**Rattus norvegicus Crbn – Protein cereblon**

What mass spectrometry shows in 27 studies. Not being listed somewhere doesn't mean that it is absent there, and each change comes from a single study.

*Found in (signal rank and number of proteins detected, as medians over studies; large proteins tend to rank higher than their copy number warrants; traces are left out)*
trigeminal ganglion  #1400 of 4800 (1 study)
lateral septum  #1600 of 3800 (1 study)
INS-1E cells  #3600 of 10000 (1 study)
submandibular gland  #2500 of 4700 (1 study)
spinal cord  #2800 of 5500 (4 studies, 1200 to 4200)
heart  #2900 of 5500 (2 studies, 2100 to 3800)
hippocampus  #3700 of 8500 (2 studies, 3000 to 4300)
frontal cortex  #3300 of 6700 (1 study)
nucleus accumbens  #3300 of 5900 (2 studies, 3100 to 3600)
testis  #3300 of 5600 (1 study)
cerebellum molecular layer  #3200 of 5100 (1 study)
neurointermediate lobe of pituitary  #3900 of 7400 (2 studies, 3200 to 4500)
left atrium  #3400 of 5600 (1 study)
right atrium  #3500 of 5700 (1 study)
bone marrow mesenchymal stromal cells  #3900 of 7300 (1 study)
brain  #3600 of 5500 (2 studies, 1900 to 5400)
right ventricle  #3600 of 5300 (1 study)
left ventricle  #3700 of 5400 (1 study)
NR8383 cells  #4200 of 6000 (1 study)
kidney  #4600 of 7300 (3 studies, 3500 to 5100)

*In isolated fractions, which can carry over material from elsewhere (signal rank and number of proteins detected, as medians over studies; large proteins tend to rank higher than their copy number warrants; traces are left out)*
INS-1E cells, cytoplasm  #1700 of 6800 (1 study)

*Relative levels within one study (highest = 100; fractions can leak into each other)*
fractions of INS-1E cells: cytoplasm 100, whole 32, nucleus 5, membranes 4

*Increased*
thapsigargin 200 nM (24 h) vs untreated, in rat INS-1E insulinoma cells: 2.5× (n=2)
3 days of differentiation vs undifferentiated myoblasts, in membrane-enriched fraction of rat L6 myoblast cell line differentiated into myotubes: 1.3× (n=3)
7-day myotubes vs undifferentiated myoblasts, in membrane-enriched fraction of rat L6 myoblast cell line differentiated into myotubes: 1.5× (n=3)

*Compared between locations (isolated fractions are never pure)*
cytoplasm vs total lysate, in Rattus norvegicus INS-1E cells: 2.2× higher (n=3)
membrane fraction vs total lysate, in Rattus norvegicus INS-1E cells: 8.7× lower (n=3)
nucleus vs total lysate, in Rattus norvegicus INS-1E cells: 6.6× lower (n=3)